== Hook microtubule tethering protein 1 (HOOK1), Sus scrofa [A0A4X1WB50] ==

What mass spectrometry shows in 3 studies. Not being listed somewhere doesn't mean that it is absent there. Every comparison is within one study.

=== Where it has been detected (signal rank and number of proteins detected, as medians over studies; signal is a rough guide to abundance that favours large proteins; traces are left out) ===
* pancreatic ductal organoids  rank 3300 of 8300 (1 study)
* pancreas  rank 3100 of 6900 (1 study)
* pituitary gland  rank 3600 of 6400 (1 study)